TG O-16:0_22:4_22:4

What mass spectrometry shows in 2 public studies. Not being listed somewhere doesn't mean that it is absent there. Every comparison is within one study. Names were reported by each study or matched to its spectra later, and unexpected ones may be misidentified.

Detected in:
testis (Mus musculus) — 1 study
bone marrow-derived macrophages (Mus musculus) — 1 study

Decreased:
LPS plus IFNγ vs untreated [bone marrow-derived macrophages from mice]: 13-fold (n=4)